## Macaca fascicularis PGAM1 (Phosphoglycerate mutase)

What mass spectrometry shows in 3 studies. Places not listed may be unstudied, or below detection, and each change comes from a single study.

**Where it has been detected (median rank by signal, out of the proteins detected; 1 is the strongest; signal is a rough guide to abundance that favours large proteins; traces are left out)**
- spinal cord | no. 39 of 5200 (1 study)
- cerebral cortex | no. 46 of 5300 (1 study)
- cerebrospinal fluid | no. 260 of 640 (1 study)

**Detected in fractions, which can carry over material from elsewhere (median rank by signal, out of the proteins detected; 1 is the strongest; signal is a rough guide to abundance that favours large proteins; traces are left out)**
- cerebral cortex, synaptosomes | no. 150 of 7900 (1 study)